Library-matched metabolites in Xenorhabdus nematophila culture extracts

Xenorhabdus nematophila is an entomopathogenic gammaproteobacterium that lives in the gut of Steinernema nematodes and helps them kill insect hosts. It is a rich producer of secondary metabolites, many of them made by nonribosomal peptide synthetases. Extracts of laboratory cultures were analysed by UPLC coupled to high-resolution tandem mass spectrometry, and compounds were named by matching fragment spectra to reference libraries.

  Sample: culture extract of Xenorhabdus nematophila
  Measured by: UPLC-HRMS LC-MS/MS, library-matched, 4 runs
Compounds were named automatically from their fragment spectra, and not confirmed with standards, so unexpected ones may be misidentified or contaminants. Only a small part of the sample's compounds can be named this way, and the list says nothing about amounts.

name	runs identified in
1-Acetyl-beta-carboline	4/4
cyclo(Tyr-Pro)	4/4
Harman	4/4
Xenematide A	4/4

Xenematide A is a cyclic depsipeptide first described from this species and is a product of its nonribosomal peptide machinery. Harman and 1-acetyl-beta-carboline are tryptophan-derived beta-carboline alkaloids, and cyclo(Tyr-Pro) is a diketopiperazine common among bacteria. All names are putative spectral library matches, not confirmed with standards.